Proteome of primary human renal proximal tubule epithelial cells 24 hours after BK polyomavirus infection (1 to 300 of 7512)

Renal proximal tubule epithelial cells are a natural host for BK polyomavirus, whose reactivation causes nephropathy in kidney transplant recipients. Primary cells were infected with the Dunlop strain at a multiplicity of 5 and harvested 24 hours later, before viral genome replication and late protein synthesis are well under way. The virus encodes only seven known proteins and relies heavily on host machinery.

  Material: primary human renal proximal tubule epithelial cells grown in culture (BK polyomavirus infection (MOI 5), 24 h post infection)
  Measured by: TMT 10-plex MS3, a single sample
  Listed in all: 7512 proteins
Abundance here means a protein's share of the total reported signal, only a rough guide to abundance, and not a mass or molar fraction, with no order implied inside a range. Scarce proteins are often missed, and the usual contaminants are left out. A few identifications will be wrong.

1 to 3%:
Neuroblast differentiation-associated protein AHNAK (AHNAK).

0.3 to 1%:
Cytoplasmic dynein 1 heavy chain 1 (DYNC1H1); Elongation factor 2 (EEF2); Filamin-A (FLNA); Myosin-9 (MYH9); Pyruvate kinase PKM (PKM); Plectin (PLEC); Talin-1 (TLN1); Vinculin (VCL); Vimentin (VIM).

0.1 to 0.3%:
ATP-citrate synthase (ACLY); Actin, aortic smooth muscle (ACTA2); Alpha-actinin-1 (ACTN1); Alpha-actinin-4 (ACTN4); A-kinase anchor protein 12 (AKAP12); Fructose-bisphosphate aldolase A (ALDOA); Aminopeptidase N (ANPEP); Annexin A6 (ANXA6); ATP synthase F(1) complex subunit alpha, mitochondrial (ATP5F1A); Calreticulin (CALR); Calpastatin (CAST); T-complex protein 1 subunit beta (CCT2); T-complex protein 1 subunit epsilon (CCT5); T-complex protein 1 subunit zeta (CCT6A); T-complex protein 1 subunit theta (CCT8); Clathrin heavy chain 1 (CLTC); Cytosolic non-specific dipeptidase (CNDP2); Coatomer subunit alpha (COPA); Elongation factor 1-alpha 1 (EEF1A1); Eukaryotic translation initiation factor 3 subunit A (EIF3A); Eukaryotic translation initiation factor 4 gamma 1 (EIF4G1); Alpha-enolase (ENO1).
Bifunctional glutamate/proline--tRNA ligase (EPRS1); Ezrin (EZR); Fatty acid synthase (FASN); Filamin-B (FLNB); Filamin-C (FLNC); Fibronectin (FN1); Glyceraldehyde-3-phosphate dehydrogenase (GAPDH); Stalled ribosome sensor GCN1 (GCN1); Heterogeneous nuclear ribonucleoprotein M (HNRNPM); Heat shock protein HSP 90-alpha (HSP90AA1); Heat shock protein HSP 90-beta (HSP90AB1); Endoplasmin (HSP90B1); Endoplasmic reticulum chaperone BiP (HSPA5); Heat shock cognate 71 kDa protein (HSPA8); Stress-70 protein, mitochondrial (HSPA9); 60 kDa heat shock protein, mitochondrial (HSPD1); Ras GTPase-activating-like protein IQGAP1 (IQGAP1); Integrin alpha-V (ITGAV); Integrin beta-1 (ITGB1); L-lactate dehydrogenase A chain (LDHA); Prelamin-A/C (LMNA); Leucine-rich PPR motif-containing protein, mitochondrial (LRPPRC).
Microtubule-actin cross-linking factor 1, isoforms 1/2/3/5 (MACF1); Microtubule-associated protein 1B (MAP1B); Microtubule-associated protein 4 (MAP4); Proliferation marker protein Ki-67 (MKI67); Moesin (MSN); Myosin-10 (MYH10); Protein disulfide-isomerase (P4HB); Proliferation-associated protein 2G4 (PA2G4); Protein disulfide-isomerase A4 (PDIA4); Phosphoglycerate kinase 1 (PGK1); DNA-dependent protein kinase catalytic subunit (PRKDC); Glycogen phosphorylase, brain form (PYGB); E3 SUMO-protein ligase RanBP2 (RANBP2); Ribosome-binding protein 1 (RRBP1); Spectrin alpha chain, non-erythrocytic 1 (SPTAN1); Spectrin beta chain, non-erythrocytic 1 (SPTBN1); Stress-induced-phosphoprotein 1 (STIP1); Nesprin-2 (SYNE2); Transgelin-2 (TAGLN2); Protein-glutamine gamma-glutamyltransferase 2 (TGM2); Tenascin (TNC); Tropomyosin alpha-1 chain (TPM1).
Nucleoprotein TPR (TPR); Tubulin alpha-1C chain (TUBA1C); Tubulin beta-3 chain (TUBB3); Tubulin beta-4B chain (TUBB4B); Transitional endoplasmic reticulum ATPase (VCP).

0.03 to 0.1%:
Alanine--tRNA ligase, cytoplasmic (AARS1); Very long-chain specific acyl-CoA dehydrogenase, mitochondrial (ACADVL); Long-chain-fatty-acid--CoA ligase 1 (ACSL1); Actin, cytoplasmic 1 (ACTB); Adenosylhomocysteinase (AHCY); Protein AHNAK2 (AHNAK2); Apoptosis-inducing factor 1, mitochondrial (AIFM1); Adenylate kinase 2, mitochondrial (AK2); Aldo-keto reductase family 1 member A1 (AKR1A1).
Aldo-keto reductase family 1 member B1 (AKR1B1); Annexin A1 (ANXA1); Annexin A4 (ANXA4); Annexin A5 (ANXA5); Coatomer subunit delta (ARCN1); Bifunctional purine biosynthesis protein ATIC (ATIC); Sodium/potassium-transporting ATPase subunit alpha-1 (ATP1A1); ATP synthase F(1) complex subunit beta, mitochondrial (ATP5F1B); ATP synthase F(1) complex subunit gamma, mitochondrial (ATP5F1C).
Multifunctional protein CAD (CAD); Caldesmon (CALD1); Cullin-associated NEDD8-dissociated protein 1 (CAND1); Calnexin (CANX); Adenylyl cyclase-associated protein 1 (CAP1); Calpain small subunit 1 (CAPNS1); Peripheral plasma membrane protein CASK (CASK); T-complex protein 1 subunit gamma (CCT3); T-complex protein 1 subunit delta (CCT4).
T-complex protein 1 subunit eta (CCT7); CD44 antigen (CD44); Cofilin-1 (CFL1); Chromodomain-helicase-DNA-binding protein 4 (CHD4); Cytoskeleton-associated protein 5 (CKAP5); Chloride intracellular channel protein 1 (CLIC1); Calponin-3 (CNN3); Coatomer subunit beta (COPB1); Coatomer subunit beta' (COPB2).
Coatomer subunit gamma-1 (COPG1); Coronin-1C (CORO1C); Cold shock domain-containing protein E1 (CSDE1); Catenin alpha-1 (CTNNA1); Catenin beta-1 (CTNNB1); Catenin delta-1 (CTNND1); Aspartate--tRNA ligase, cytoplasmic (DARS1); Dynactin subunit 1 (DCTN1); ATP-dependent RNA helicase DDX3X (DDX3X).
ATP-dependent RNA helicase DHX15 (DHX15); ATP-dependent RNA helicase A (DHX9); Dihydropyrimidinase-related protein 2 (DPYSL2); Enoyl-CoA hydratase, mitochondrial (ECHS1); Early endosome antigen 1 (EEA1); Elongation factor 1-alpha 2 (EEF1A2); Elongation factor 1-delta (EEF1D); Elongation factor 1-gamma (EEF1G); Eukaryotic translation initiation factor 3 subunit B (EIF3B).
Eukaryotic initiation factor 4A-I (EIF4A1); Eukaryotic translation initiation factor 4B (EIF4B); Eukaryotic translation initiation factor 5B (EIF5B); Beta-enolase (ENO3); Band 4.1-like protein 2 (EPB41L2); Extended synaptotagmin-1 (ESYT1); Fatty acid-binding protein 5 (FABP5); Peptidyl-prolyl cis-trans isomerase FKBP4 (FKBP4); Protein flightless-1 homolog (FLII).
Glycine--tRNA ligase (GARS1); Trifunctional purine biosynthetic protein adenosine-3 (GART); Glycine dehydrogenase (decarboxylating), mitochondrial (GLDC); Golgi apparatus protein 1 (GLG1); Glutaredoxin-3 (GLRX3); Glutaminase kidney isoform, mitochondrial (GLS); Glutamate dehydrogenase 1, mitochondrial (GLUD1); GMP synthase [glutamine-hydrolyzing] (GMPS); Golgin subfamily A member 4 (GOLGA4).
Golgin subfamily B member 1 (GOLGB1); Glucose-6-phosphate isomerase (GPI); Gelsolin (GSN); Eukaryotic peptide chain release factor GTP-binding subunit ERF3A (GSPT1); Histone H3.1 (H3C1); Histone H4 (H4C1); Trifunctional enzyme subunit alpha, mitochondrial (HADHA); Trifunctional enzyme subunit beta, mitochondrial (HADHB); Vigilin (HDLBP).
Histone H2B type 1-N (HIST1H2BN); Hexokinase HKDC1 (HKDC1); Heterogeneous nuclear ribonucleoprotein A1 (HNRNPA1); Heterogeneous nuclear ribonucleoproteins A2/B1 (HNRNPA2B1); Heterogeneous nuclear ribonucleoprotein A3 (HNRNPA3); Heterogeneous nuclear ribonucleoprotein K (HNRNPK); Heterogeneous nuclear ribonucleoprotein L (HNRNPL); Heterogeneous nuclear ribonucleoprotein U (HNRNPU); Heterogeneous nuclear ribonucleoprotein U-like protein 2 (HNRNPUL2).
Heat shock 70 kDa protein 4 (HSPA4); E3 ubiquitin-protein ligase HUWE1 (HUWE1); Hypoxia up-regulated protein 1 (HYOU1); Isoleucine--tRNA ligase, cytoplasmic (IARS1); Isocitrate dehydrogenase [NADP] cytoplasmic (IDH1); Cation-independent mannose-6-phosphate receptor (IGF2R); Interleukin enhancer-binding factor 3 (ILF3); MICOS complex subunit MIC60 (IMMT); Importin-5 (IPO5).
Inositol 1,4,5-trisphosphate-gated calcium channel ITPR3 (ITPR3); Importin subunit beta-1 (KPNB1); Kinectin (KTN1); Laminin subunit alpha-5 (LAMA5); Laminin subunit beta-1 (LAMB1); Laminin subunit gamma-1 (LAMC1); Leucine--tRNA ligase, cytoplasmic (LARS1); L-lactate dehydrogenase B chain (LDHB); Galectin-1 (LGALS1).
Matrin-3 (MATR3); DNA replication licensing factor MCM3 (MCM3); Malate dehydrogenase, cytoplasmic (MDH1); Malate dehydrogenase, mitochondrial (MDH2); C-1-tetrahydrofolate synthase, cytoplasmic (MTHFD1); Major vault protein (MVP); Myosin regulatory light chain 12A (MYL12A); Myosin light chain kinase, smooth muscle (MYLK); Unconventional myosin-Ic (MYO1C).
N-alpha-acetyltransferase 15, NatA auxiliary subunit (NAA15); Asparagine--tRNA ligase, cytoplasmic (NARS1); Nuclear autoantigenic sperm protein (NASP); Nucleolin (NCL); Protein Niban 1 (NIBAN1); Protein Niban 2 (NIBAN2); Nucleoside diphosphate kinase (NME1-NME2); Nicotinamide N-methyltransferase (NNMT); Non-POU domain-containing octamer-binding protein (NONO).
Puromycin-sensitive aminopeptidase (NPEPPS); Nucleophosmin (NPM1); Nuclear mitotic apparatus protein 1 (NUMA1); Optineurin (OPTN); Polyadenylate-binding protein 4 (PABPC4); Poly [ADP-ribose] polymerase 1 (PARP1); Protein mono-ADP-ribosyltransferase PARP4 (PARP4); Proliferating cell nuclear antigen (PCNA); Protein RRP5 homolog (PDCD11).
Programmed cell death 6-interacting protein (PDCD6IP); Pyruvate dehydrogenase E1 component subunit alpha, somatic form, mitochondrial (PDHA1); Protein disulfide-isomerase A3 (PDIA3); Phosphoribosylformylglycinamidine synthase (PFAS); ATP-dependent 6-phosphofructokinase, platelet type (PFKP); Profilin-1 (PFN1); Phosphoglycerate mutase 1 (PGAM1); 6-phosphogluconate dehydrogenase, decarboxylating (PGD); 1-phosphatidylinositol 4,5-bisphosphate phosphodiesterase beta-4 (PLCB4).
Plastin-3 (PLS3); POTE ankyrin domain family member E (POTEE); Inorganic pyrophosphatase (PPA1); Liprin-beta-1 (PPFIBP1); Peptidyl-prolyl cis-trans isomerase A (PPIA); Peroxiredoxin-1 (PRDX1); Pre-mRNA-processing-splicing factor 8 (PRPF8); Protein PRRC2C (PRRC2C); 26S proteasome regulatory subunit 4 (PSMC1).
26S proteasome regulatory subunit 6A (PSMC3); 26S proteasome regulatory subunit 8 (PSMC5); 26S proteasome non-ATPase regulatory subunit 1 (PSMD1); 26S proteasome non-ATPase regulatory subunit 12 (PSMD12); 26S proteasome non-ATPase regulatory subunit 14 (PSMD14); 26S proteasome non-ATPase regulatory subunit 2 (PSMD2); Glycogen phosphorylase, liver form (PYGL); Ankycorbin (RAI14); Arginine--tRNA ligase, cytoplasmic (RARS1).
E3 ubiquitin-protein ligase RNF213 (RNF213); Large ribosomal subunit protein uL3 (RPL3); Large ribosomal subunit protein uL4 (RPL4); Large ribosomal subunit protein uL18 (RPL5); Large ribosomal subunit protein uL2 (RPL8); Small ribosomal subunit protein eS10 (RPS10); Small ribosomal subunit protein uS5 (RPS2); Ubiquitin-ribosomal protein eS31 fusion protein (RPS27A); Small ribosomal subunit protein uS3 (RPS3).
Small ribosomal subunit protein eS1 (RPS3A); Protein S100-A11 (S100A11); Protein S100-A6 (S100A6); Sciellin (SCEL); Septin-9 (SEPTIN9); Plasminogen activator inhibitor 1 (SERPINE1); Glia-derived nexin (SERPINE2); Splicing factor 3B subunit 1 (SF3B1); Splicing factor 3B subunit 2 (SF3B2).
Splicing factor, proline- and glutamine-rich (SFPQ); Structural maintenance of chromosomes protein 1A (SMC1A); Structural maintenance of chromosomes protein 4 (SMC4); Staphylococcal nuclease domain-containing protein 1 (SND1); U5 small nuclear ribonucleoprotein 200 kDa helicase (SNRNP200); Supervillin (SVIL); Heterogeneous nuclear ribonucleoprotein Q (SYNCRIP); Threonine--tRNA ligase 1, cytoplasmic (TARS1); T-complex protein 1 subunit alpha (TCP1).
Transforming growth factor-beta-induced protein ig-h3 (TGFBI); Thrombospondin-1 (THBS1); Tight junction protein ZO-1 (TJP1); Tight junction protein 2 (TJP2); Transketolase (TKT); Talin-2 (TLN2); Transmembrane emp24 domain-containing protein 2 (TMED2); 182 kDa tankyrase-1-binding protein (TNKS1BP1); DNA topoisomerase 2-beta (TOP2B).
Triosephosphate isomerase (TPI1); Tropomyosin alpha-3 chain (TPM3); Translationally-controlled tumor protein (TPT1); Transcription intermediary factor 1-beta (TRIM28); Tubulin alpha-1B chain (TUBA1B); Elongation factor Tu, mitochondrial (TUFM); Twinfilin-1 (TWF1); Ubiquitin-like modifier-activating enzyme 1 (UBA1); E3 ubiquitin-protein ligase UBR4 (UBR4).
UDP-glucose:glycoprotein glucosyltransferase 1 (UGGT1); Ubiquitin carboxyl-terminal hydrolase 7 (USP7); Ubiquitin carboxyl-terminal hydrolase 9X (USP9X); Utrophin (UTRN); Valine--tRNA ligase (VARS1); Vascular cell adhesion protein 1 (VCAM1); Intermembrane lipid transfer protein VPS13C (VPS13C); WD repeat-containing protein 1 (WDR1); X-ray repair cross-complementing protein 5 (XRCC5).
X-ray repair cross-complementing protein 6 (XRCC6); 14-3-3 protein epsilon (YWHAE); 14-3-3 protein zeta/delta (YWHAZ).

Abundant proteins are dominated by the cytoskeleton and adhesion apparatus (AHNAK, myosin-9, plectin, vimentin, talin), glycolysis and chaperones. The proximal tubule marker aminopeptidase N remains near the top. Viral proteins are not detected among the leading entries at this time.